# Cer 18:2;O2/23:1

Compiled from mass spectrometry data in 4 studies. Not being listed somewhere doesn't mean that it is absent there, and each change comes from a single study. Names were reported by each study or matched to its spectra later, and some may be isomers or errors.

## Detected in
blood plasma (Homo sapiens)	1 study
subcutaneous adipose tissue (Homo sapiens)	1 study
visceral adipose tissue (Homo sapiens)	1 study
bone (Homo sapiens)	1 study
blood (Homo sapiens)	1 study

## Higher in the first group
obese vs lean, subcutaneous depot, in subcutaneous white adipose tissue pools from humans: 4.5x (n=3)
obese vs lean, visceral depot, in visceral white adipose tissue pools from humans: 3.3x (n=3)